Title: Amidase (BP3321) in Bordetella pertussis [Q7VU19]

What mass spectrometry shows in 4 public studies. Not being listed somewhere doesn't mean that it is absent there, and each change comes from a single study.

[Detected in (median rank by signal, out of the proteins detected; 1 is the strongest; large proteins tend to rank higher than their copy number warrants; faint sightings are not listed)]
- cultured cells — rank 370 of 1500 (4 studies, 290 to 450)

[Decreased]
- iron-depleted vs iron-replete medium, wild type — Bordetella pertussis Tohama I cultured in Steiner-Scholte medium — 1.6× (n=4)
- iron-depleted vs iron-replete medium, hfq mutant — Bordetella pertussis Tohama I cultured in Steiner-Scholte medium — 1.6× (n=4)
- 50 mM MgSO4 modulating conditions vs non-modulating conditions, in wild type — Bordetella pertussis Tohama I cells grown in Stainer-Scholte medium — 1.5× (n=5)